## VPH2 Vacuolar ATPase assembly integral membrane protein VPH2, Saccharomyces cerevisiae

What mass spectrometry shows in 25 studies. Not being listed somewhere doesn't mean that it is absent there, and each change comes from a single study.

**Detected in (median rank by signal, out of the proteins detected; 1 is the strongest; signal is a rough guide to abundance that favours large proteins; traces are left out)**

cultured cells: rank 2300 of 3900 (22 studies, middle half 2100 to 2600)

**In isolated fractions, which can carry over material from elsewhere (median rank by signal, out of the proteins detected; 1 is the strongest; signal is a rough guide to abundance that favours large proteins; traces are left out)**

cultured cells, ER membranes, Rtn1 immunoisolation: rank 410 of 1600 (1 study)
cultured cells, 6,000 g pellet: rank 1100 of 4000 (1 study)

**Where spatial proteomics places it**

endoplasmic reticulum: yeast cells

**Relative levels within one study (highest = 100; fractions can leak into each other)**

fractions of cultured cells: ER membranes, Rtn1 immunoisolation 100, carbonate-washed membranes 19, crude membranes 8, whole 4
fractions of cultured cells: 6,000 g pellet 100, 3,000 g pellet 85, 1,000 g pellet 70, 12,000 g pellet 42, down to 24,000 g pellet 12

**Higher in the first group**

oleate vs glucose as carbon source, in whole cells of Saccharomyces cerevisiae strain BY4741: 1.6-fold (n=4)

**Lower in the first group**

nitrogen limitation (C/N 30) vs carbon limitation, in Saccharomyces cerevisiae chemostat cultures at dilution rate 0.2 per hour: 1.6-fold (n=2)
nitrogen limitation (C/N 50) vs carbon limitation, in Saccharomyces cerevisiae chemostat cultures at dilution rate 0.2 per hour: 1.9-fold (n=2)
nitrogen limitation (C/N 115) vs carbon limitation, in Saccharomyces cerevisiae chemostat cultures at dilution rate 0.2 per hour: 1.8-fold (n=2)
Zeocin vs untreated, in arp8 deletion cells, in whole-cell extract of alpha-factor G1-arrested Saccharomyces cerevisiae cells: 1.3-fold (n=3)
prior heat shock vs no heat shock, 1 h glucose starvation, in haploid Saccharomyces cerevisiae cells grown in SCD medium: 2-fold (n=4)

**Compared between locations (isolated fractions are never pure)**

Elo3-isolated ER membranes vs whole cell lysate, in Saccharomyces cerevisiae cells expressing Elo3 bait grown in SCD complete medium: 18-fold higher (n=3)
Rtn1-isolated ER membranes vs whole cell lysate, in Saccharomyces cerevisiae cells expressing Rtn1 bait grown in SCD complete medium: 17-fold higher (n=3)